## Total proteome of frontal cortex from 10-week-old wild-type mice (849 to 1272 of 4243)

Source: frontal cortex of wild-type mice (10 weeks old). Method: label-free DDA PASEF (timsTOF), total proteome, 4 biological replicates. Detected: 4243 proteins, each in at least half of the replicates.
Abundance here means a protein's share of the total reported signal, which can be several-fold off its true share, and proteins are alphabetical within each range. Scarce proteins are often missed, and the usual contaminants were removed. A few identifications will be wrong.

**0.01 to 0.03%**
gene	name
Aars1	Alanine--tRNA ligase, cytoplasmic
Ablim2	Actin-binding LIM protein 2
Abr	Active breakpoint cluster region-related protein
Acadl	Long-chain specific acyl-CoA dehydrogenase, mitochondrial
Acot13	Acyl-coenzyme A thioesterase 13
Actn2	Alpha-actinin-2
Actr3	Actin-related protein 3
Adcy5	Adenylate cyclase type 5
Add3	Gamma-adducin
Adss2	Adenylosuccinate synthetase isozyme 2
Afdn	Afadin
Agap2	Arf-GAP with GTPase, ANK repeat and PH domain-containing protein 2
Agap3	Arf-GAP with GTPase, ANK repeat and PH domain-containing protein 3
Agfg1	Arf-GAP domain and FG repeat-containing protein 1
Ahcy	Adenosylhomocysteinase
Ak3	GTP:AMP phosphotransferase AK3, mitochondrial
Aldh18a1	Delta-1-pyrroline-5-carboxylate synthase
Aldh4a1	Delta-1-pyrroline-5-carboxylate dehydrogenase, mitochondrial
Aldh7a1	Alpha-aminoadipic semialdehyde dehydrogenase
Anp32a	Acidic leucine-rich nuclear phosphoprotein 32 family member A
Anxa7	Annexin A7
Ap3b2	AP-3 complex subunit beta-2
Apoa4	Apolipoprotein A-IV
App	Amyloid-beta precursor protein
Appl1	DCC-interacting protein 13-alpha
Arfgef3	Brefeldin A-inhibited guanine nucleotide-exchange protein 3
Arhgap1	Rho GTPase-activating protein 1
Arhgap21	Rho GTPase-activating protein 21
Arhgef7	Rho guanine nucleotide exchange factor 7
Arl8a	ADP-ribosylation factor-like protein 8A
Arpc5	Actin-related protein 2/3 complex subunit 5
Ash1l	Histone-lysine N-methyltransferase ASH1L
Astn1	Astrotactin-1
Atcay	Caytaxin
Atox1	Copper transport protein ATOX1
Atp1a4	Sodium/potassium-transporting ATPase subunit alpha-4
Atp1b3	Sodium/potassium-transporting ATPase subunit beta-3
Atp2a1	Sarcoplasmic/endoplasmic reticulum calcium ATPase 1
Atp2b4	Plasma membrane calcium-transporting ATPase 4
Atp5f1d	ATP synthase F(1) complex subunit delta, mitochondrial
Atp5mk	ATP synthase F(0) complex subunit k, mitochondrial
Atp6v0c	V-type proton ATPase 16 kDa proteolipid subunit c
Basp1	Brain acid soluble protein 1
Bcas1	Breast carcinoma-amplified sequence 1 homolog
Bcas3	BCAS3 microtubule associated cell migration factor
Brsk1	Serine/threonine-protein kinase BRSK1
Btf3l4	Transcription factor BTF3 homolog 4
C2cd2l	Phospholipid transfer protein C2CD2L
Cacna2d2	Voltage-dependent calcium channel subunit alpha-2/delta-2
Camkk2	Calcium/calmodulin-dependent protein kinase kinase 2
Caprin1	Caprin-1
Cbr3	Carbonyl reductase [NADPH] 3
Ccdc6	Coiled-coil domain-containing protein 6
Cdc42bpb	Serine/threonine-protein kinase MRCK beta
Cdh9	Cadherin-9
Cdk5	Cyclin-dependent kinase 5
Cds2	Phosphatidate cytidylyltransferase 2
Cdv3	Protein CDV3
Cenpv	Centromere protein V
Chchd6	MICOS complex subunit Mic25
Chd5	Chromodomain-helicase-DNA-binding protein 5
Chmp4b	Charged multivesicular body protein 4b
Ckap4	Cytoskeleton-associated protein 4
Clasp2	CLIP-associating protein 2
Clint1	Clathrin interactor 1
Clip2	CAP-Gly domain-containing linker protein 2
Cltb	Clathrin light chain B
Cnksr2	Connector enhancer of kinase suppressor of ras 2
Cnn3	Calponin-3
Cntnap1	Contactin-associated protein 1
Cops2	COP9 signalosome complex subunit 2
Crk	Adapter molecule crk
Cstb	Cystatin-B
Ctnna1	Catenin alpha-1
Ctnnd1	Catenin delta-1
Ctnnd2	Catenin delta-2
Cul3	Cullin-3
Cyb5a	Cytochrome b5
Cyfip2	Cytoplasmic FMR1-interacting protein 2
Dars1	Aspartate--tRNA ligase, cytoplasmic
Dclk2	Serine/threonine-protein kinase DCLK2
Dctn4	Dynactin subunit 4
Ddah2	Putative hydrolase DDAH2
Ddx1	ATP-dependent RNA helicase DDX1
Ddx17	Probable ATP-dependent RNA helicase DDX17
Ddx3x	ATP-dependent RNA helicase DDX3X
Dgkb	Diacylglycerol kinase beta
Diras2	GTP-binding protein Di-Ras2
Dmwd	Dystrophia myotonica WD repeat-containing protein
Dnah1	Dynein axonemal heavy chain 1
Dnaja1	DnaJ homolog subfamily A member 1
Dnm3	Dynamin-3
Dpp10	Inactive dipeptidyl peptidase 10
Dst	Dystonin
Dtd1	D-aminoacyl-tRNA deacylase 1
Dync1li1	Cytoplasmic dynein 1 light intermediate chain 1
Dync1li2	Cytoplasmic dynein 1 light intermediate chain 2
Dynll1	Dynein light chain 1, cytoplasmic
Eif4b	Eukaryotic translation initiation factor 4B
Eif4g2	Eukaryotic translation initiation factor 4 gamma 2
Eif5a	Eukaryotic translation initiation factor 5A-1
Eif5b	Eukaryotic translation initiation factor 5B
Elavl3	ELAV-like protein 3
Elmod1	ELMO domain-containing protein 1
Elob	Elongin-B
Eloc	Elongin-C
Endod1	Endonuclease domain-containing 1 protein
Erlin2	Erlin-2
Esd	S-formylglutathione hydrolase
Etfdh	Electron transfer flavoprotein-ubiquinone oxidoreductase, mitochondrial
Ewsr1	RNA-binding protein EWS
Exog	Nuclease EXOG, mitochondrial
Ezr	Ezrin
Farsa	Phenylalanine--tRNA ligase alpha subunit
Fbxl13	F-box and leucine-rich repeat protein 13
Fech	Ferrochelatase, mitochondrial
Fer1l5	Fer-1-like protein 5
Fkbp15	FK506-binding protein 15
Fkbp2	Peptidyl-prolyl cis-trans isomerase FKBP2
Fkbp8	Peptidyl-prolyl cis-trans isomerase FKBP8
Flnb	Filamin-B
Flot1	Flotillin-1
Flot2	Flotillin-2
Fnbp1	Formin-binding protein 1
Gad1	Glutamate decarboxylase 1
Gad2	Glutamate decarboxylase 2
Ganab	Neutral alpha-glucosidase AB
Gars1	Glycine--tRNA ligase
Gas7	Growth arrest-specific protein 7
Gatad2b	Transcriptional repressor p66-beta
Get3	ATPase GET3
Glrx	Glutaredoxin-1
Gltp	Glycolipid transfer protein
Gna13	Guanine nucleotide-binding protein subunit alpha-13
Gnas	Guanine nucleotide-binding protein G(s) subunit alpha isoforms XLas
Gnb5	Guanine nucleotide-binding protein subunit beta-5
Gpd1	Glycerol-3-phosphate dehydrogenase [NAD(+)], cytoplasmic
Gpr158	Metabotropic glycine receptor
Gps1	COP9 signalosome complex subunit 1
Grb2	Growth factor receptor-bound protein 2
Grhpr	Glyoxylate reductase/hydroxypyruvate reductase
Gria1	Glutamate receptor 1
Gria3	Glutamate receptor 3
Grin1	Glutamate receptor ionotropic, NMDA 1
Grk2	Beta-adrenergic receptor kinase 1
Grm3	Metabotropic glutamate receptor 3
Grpel1	GrpE protein homolog 1, mitochondrial
Gsk3a	Glycogen synthase kinase-3 alpha
Gsk3b	Glycogen synthase kinase-3 beta
Gsr	Glutathione reductase, mitochondrial
Gsto1	Glutathione S-transferase omega-1
Guk1	Guanylate kinase
H1-1	Histone H1.1
H1-5	Histone H1.5
H2az2	Histone H2A.V
Hagh	Hydroxyacylglutathione hydrolase, mitochondrial
Hcfc1	Host cell factor 1
Hdgf	Hepatoma-derived growth factor
Hes5	Transcription factor HES-5
Hexb	Beta-hexosaminidase subunit beta
Hibadh	3-hydroxyisobutyrate dehydrogenase, mitochondrial
Hint2	Adenosine 5'-monophosphoramidase HINT2
Hnrnpa0	Heterogeneous nuclear ribonucleoprotein A0
Hnrnpdl	Heterogeneous nuclear ribonucleoprotein D-like
Hnrnpf	Heterogeneous nuclear ribonucleoprotein F
Hnrnph1	Heterogeneous nuclear ribonucleoprotein H
Hnrnph2	Heterogeneous nuclear ribonucleoprotein H2
Homer3	Homer protein homolog 3
Hook3	Protein Hook homolog 3
Hp1bp3	Heterochromatin protein 1-binding protein 3
Hpcal4	Hippocalcin-like protein 4
Hprt1	Hypoxanthine-guanine phosphoribosyltransferase
Hpx	Hemopexin
Hras	GTPase HRas
Hspa1a	Heat shock 70 kDa protein 1A
Htra4	Serine protease HTRA4
Hyou1	Hypoxia up-regulated protein 1
Iars2	Isoleucine--tRNA ligase, mitochondrial
Idh1	Isocitrate dehydrogenase [NADP] cytoplasmic
Ighg2b	Immunoglobulin heavy constant gamma 2B
Ighm	Immunoglobulin heavy constant mu
Ilf2	Interleukin enhancer-binding factor 2
Impact	Protein IMPACT
Inpp1	Inositol polyphosphate 1-phosphatase
Itpr1	Inositol 1,4,5-trisphosphate-gated calcium channel ITPR1
Ivd	Isovaleryl-CoA dehydrogenase, mitochondrial
Kbtbd11	Kelch repeat and BTB domain-containing protein 11
Kctd12	BTB/POZ domain-containing protein KCTD12
Kif21a	Kinesin-like protein KIF21A
Lap3	Cytosol aminopeptidase
Lgi1	Leucine-rich glioma-inactivated protein 1
Lin7c	Protein lin-7 homolog C
Lingo1	Leucine-rich repeat and immunoglobulin-like domain-containing nogo receptor-interacting protein 1
Lnpk	Endoplasmic reticulum junction formation protein lunapark
Lonp1	Lon protease homolog, mitochondrial
Lpcat4	Lysophospholipid acyltransferase LPCAT4
Lrrc59	Leucine-rich repeat-containing protein 59
Man2b1	Lysosomal alpha-mannosidase
Maoa	Amine oxidase [flavin-containing] A
Map2k4	Dual specificity mitogen-activated protein kinase kinase 4
Mapk3	Mitogen-activated protein kinase 3
Mapre1	Microtubule-associated protein RP/EB family member 1
Mast4	Microtubule-associated serine/threonine-protein kinase 4
Mat2a	S-adenosylmethionine synthase isoform type-2
Mat2b	Methionine adenosyltransferase 2 subunit beta
Me1	NADP-dependent malic enzyme
Me3	NADP-dependent malic enzyme, mitochondrial
Mff	Mitochondrial fission factor
Micos13	MICOS complex subunit MIC13
Mink1	Misshapen-like kinase 1
Mras	Ras-related protein M-Ras
Mrpl12	Large ribosomal subunit protein bL12m
Mtch1	Mitochondrial carrier homolog 1
Mthfd1	C-1-tetrahydrofolate synthase, cytoplasmic
Myef2	Myelin expression factor 2
Myl6	Myosin light polypeptide 6
Nampt	Nicotinamide phosphoribosyltransferase
Napa	Alpha-soluble NSF attachment protein
Nars1	Asparagine--tRNA ligase, cytoplasmic
Nbea	Neurobeachin
Nckap1	Nck-associated protein 1
Ncoa5	Nuclear receptor coactivator 5
Ndrg1	Protein NDRG1
Ndrg3	Protein NDRG3
Ndrg4	Protein NDRG4
Ndufb1	NADH dehydrogenase [ubiquinone] 1 beta subcomplex subunit 1
Ndufc2	NADH dehydrogenase [ubiquinone] 1 subunit C2
Ndufs5	NADH dehydrogenase [ubiquinone] iron-sulfur protein 5
Ndufs7	NADH dehydrogenase [ubiquinone] iron-sulfur protein 7, mitochondrial
Nebl	LIM zinc-binding domain-containing Nebulette
Necab2	N-terminal EF-hand calcium-binding protein 2
Nedd8	Ubiquitin-like protein NEDD8
Nf2	Merlin
Nfu1	NFU1 iron-sulfur cluster scaffold homolog, mitochondrial
Ngef	Ephexin-1
Nmt1	Glycylpeptide N-tetradecanoyltransferase 1
Nptx1	Neuronal pentraxin-1
Nptxr	Neuronal pentraxin receptor
Nrxn3	Neurexin-3
Nudc	Nuclear migration protein nudC
Nudt3	Diphosphoinositol polyphosphate phosphohydrolase 1
Numbl	Numb-like protein
Oat	Ornithine aminotransferase, mitochondrial
Ola1	Obg-like ATPase 1
Pa2g4	Proliferation-associated protein 2G4
Pacs1	Phosphofurin acidic cluster sorting protein 1
Pacsin2	Protein kinase C and casein kinase substrate in neurons protein 2
Pak2	Serine/threonine-protein kinase PAK 2
Pak3	Serine/threonine-protein kinase PAK 3
Pakap	PALM2-AKAP2 fusion protein
Pals2	Protein PALS2
Pccb	Propionyl-CoA carboxylase beta chain, mitochondrial
Pdcd5	Programmed cell death protein 5
Pdcd6ip	Programmed cell death 6-interacting protein
Pde2a	cGMP-dependent 3',5'-cyclic phosphodiesterase
Pea15	Astrocytic phosphoprotein PEA-15
Pex5l	PEX5-related protein
Pfdn2	Prefoldin subunit 2
Pgd	6-phosphogluconate dehydrogenase, decarboxylating
Pgp	Glycerol-3-phosphate phosphatase
Phactr1	Phosphatase and actin regulator 1
Phpt1	14 kDa phosphohistidine phosphatase
Piwil2	Piwi-like protein 2
Pld3	5'-3' exonuclease PLD3
Plpbp	Pyridoxal phosphate homeostasis protein
Plppr4	Phospholipid phosphatase-related protein type 4
Pls3	Plastin-3
Ppa1	Inorganic pyrophosphatase
Ppfia3	Liprin-alpha-3
Ppib	Peptidyl-prolyl cis-trans isomerase B
Ppid	Peptidyl-prolyl cis-trans isomerase D
Ppm1e	Protein phosphatase 1E
Ppp1ca	Serine/threonine-protein phosphatase PP1-alpha catalytic subunit
Ppp5c	Serine/threonine-protein phosphatase 5
Prep	Prolyl endopeptidase
Prkacb	cAMP-dependent protein kinase catalytic subunit beta
Prkce	Protein kinase C epsilon type
Prkcsh	Glucosidase 2 subunit beta
Proser2	Proline and serine-rich protein 2
Prpf19	Pre-mRNA-processing factor 19
Prpf8	Pre-mRNA-processing-splicing factor 8
Prrt3	Proline-rich transmembrane protein 3
Psd	PH and SEC7 domain-containing protein 1
Psma3	Proteasome subunit alpha type-3
Psmb1	Proteasome subunit beta type-1
Psmc1	26S proteasome regulatory subunit 4
Psmc2	26S proteasome regulatory subunit 7
Psmc4	26S proteasome regulatory subunit 6B
Psmc6	26S proteasome regulatory subunit 10B
Psmd11	26S proteasome non-ATPase regulatory subunit 11
Psmd2	26S proteasome non-ATPase regulatory subunit 2
Psmd5	26S proteasome non-ATPase regulatory subunit 5
Psmd6	26S proteasome non-ATPase regulatory subunit 6
Psmd7	26S proteasome non-ATPase regulatory subunit 7
Pspc1	Paraspeckle component 1
Ptbp2	Polypyrimidine tract-binding protein 2
Ptk2	Focal adhesion kinase 1
Ptk2b	Protein-tyrosine kinase 2-beta
Ptpa	Serine/threonine-protein phosphatase 2A activator
Ptprs	Receptor-type tyrosine-protein phosphatase S
Rab10	Ras-related protein Rab-10
Rab39b	Ras-related protein Rab-39B
Rab3gap2	Rab3 GTPase-activating protein non-catalytic subunit
Rab5a	Ras-related protein Rab-5A
Rab5b	Ras-related protein Rab-5B
Rab6a	Ras-related protein Rab-6A
Rack1	Small ribosomal subunit protein RACK1
Rad23b	UV excision repair protein RAD23 homolog B
Rap1gds1	Rap1 GTPase-GDP dissociation stimulator 1
Rapgef2	Rap guanine nucleotide exchange factor 2
Rasal1	RasGAP-activating-like protein 1
Rbbp4	Histone-binding protein RBBP4
Rdx	Radixin
Rnpep	Aminopeptidase B
Rock2	Rho-associated protein kinase 2
Rogdi	Protein rogdi homolog
Rpl10a	Large ribosomal subunit protein uL1
Rpl11	Large ribosomal subunit protein uL5
Rpl13	Large ribosomal subunit protein eL13
Rpl17	Large ribosomal subunit protein uL22
Rpl18	Large ribosomal subunit protein eL18
Rpl23	Large ribosomal subunit protein uL14
Rpl26	Large ribosomal subunit protein uL24
Rpl3	Large ribosomal subunit protein uL3
Rpl38	Large ribosomal subunit protein eL38
Rpl4	Large ribosomal subunit protein uL4
Rplp0	Large ribosomal subunit protein uL10
Rpn1	Dolichyl-diphosphooligosaccharide--protein glycosyltransferase subunit 1
Rps12	Small ribosomal subunit protein eS12
Rps13	Small ribosomal subunit protein uS15
Rps16	Small ribosomal subunit protein uS9
Rps17	Small ribosomal subunit protein eS17
Rps24	Small ribosomal subunit protein eS24
Rps4x	Small ribosomal subunit protein eS4
Sars1	Serine--tRNA ligase, cytoplasmic
Sccpdh	Saccharopine dehydrogenase-like oxidoreductase
Scn2a	Sodium channel protein type 2 subunit alpha
Scp2	Sterol carrier protein 2
Sec14l2	SEC14-like protein 2
Sec22b	Vesicle-trafficking protein SEC22b
Septin4	Septin-4
Serbp1	SERPINE1 mRNA-binding protein 1
Serpina1d	Alpha-1-antitrypsin 1-4
Serpinb1a	Leukocyte elastase inhibitor A
Sh3bgrl2	SH3 domain-binding glutamic acid-rich-like protein 2
Sh3gl1	Endophilin-A2
Shank1	SH3 and multiple ankyrin repeat domains protein 1
Shank3	SH3 and multiple ankyrin repeat domains protein 3
Slc25a11	Mitochondrial 2-oxoglutarate/malate carrier protein
Slc2a1	Solute carrier family 2, facilitated glucose transporter member 1
Slc2a13	Proton myo-inositol cotransporter
Slc2a3	Solute carrier family 2, facilitated glucose transporter member 3
Slc4a1	Band 3 anion transport protein
Slc4a10	Sodium-driven chloride bicarbonate exchanger
Smap1	Stromal membrane-associated protein 1
Smc3	Structural maintenance of chromosomes protein 3
Snap47	Synaptosomal-associated protein 47
Snapin	SNARE-associated protein Snapin
Snd1	Staphylococcal nuclease domain-containing protein 1
Snph	Syntaphilin
Snrnp200	U5 small nuclear ribonucleoprotein 200 kDa helicase
Snrpd3	Small nuclear ribonucleoprotein Sm D3
Snw1	SNW domain-containing protein 1
Snx12	Sorting nexin-12
Snx2	Sorting nexin-2
Snx6	Sorting nexin-6
Sorbs2	Sorbin and SH3 domain-containing protein 2
Sord	Sorbitol dehydrogenase
Spon1	Spondin-1
Sptb	Spectrin beta chain, erythrocytic
Srm	Spermidine synthase
Srr	Serine racemase
Srsf7	Serine/arginine-rich splicing factor 7
Ssrp1	FACT complex subunit SSRP1
Strn	Striatin
Stx12	Syntaxin-12
Stxbp3	Syntaxin-binding protein 3
Stxbp5	Syntaxin-binding protein 5
Suclg2	Succinate--CoA ligase [GDP-forming] subunit beta, mitochondrial
Syncrip	Heterogeneous nuclear ribonucleoprotein Q
Syne1	Nesprin-1
Tardbp	TAR DNA-binding protein 43
Tbc1d24	TBC1 domain family member 24
Tf	Serotransferrin
Tfe3	Transcription factor E3
Tfrc	Transferrin receptor protein 1
Them4	Acyl-coenzyme A thioesterase THEM4
Thop1	Thimet oligopeptidase
Thumpd1	THUMP domain-containing protein 1
Timm13	Mitochondrial import inner membrane translocase subunit Tim13
Timm44	Mitochondrial import inner membrane translocase subunit TIM44
Tln1	Talin-1
Tln2	Talin-2
Tmx2	Thioredoxin-related transmembrane protein 2
Tnik	Traf2 and NCK-interacting protein kinase
Tomm20	Mitochondrial import receptor subunit TOM20 homolog
Tomm34	Mitochondrial import receptor subunit TOM34
Tpd52	Tumor protein D52
Tpd52l2	Tumor protein D54
Tpp2	Tripeptidyl-peptidase 2
Trim28	Transcription intermediary factor 1-beta
Trio	Triple functional domain protein
Tsn	Translin
Ttyh1	Protein tweety homolog 1
Tubb1	Tubulin beta-1 chain
Twf1	Twinfilin-1
Txn	Thioredoxin
Ube2m	NEDD8-conjugating enzyme Ubc12
Ube2o	(E3-independent) E2 ubiquitin-conjugating enzyme UBE2O
Ube3a	Ubiquitin-protein ligase E3A
Ubqln2	Ubiquilin-2
Unc5d	Netrin receptor UNC5D
Uqcrq	Cytochrome b-c1 complex subunit 8
Usp15	Ubiquitin carboxyl-terminal hydrolase 15
Vars1	Valine--tRNA ligase
Vcan	Versican core protein
Vps26b	Vacuolar protein sorting-associated protein 26B
Vps35	Vacuolar protein sorting-associated protein 35
Vps4a	Vacuolar protein sorting-associated protein 4A
Wdr37	WD repeat-containing protein 37
Wipf3	WAS/WASL-interacting protein family member 3
Xirp2	Xin actin-binding repeat-containing protein 2
Yars1	Tyrosine--tRNA ligase, cytoplasmic
Znf609	Zinc finger protein 609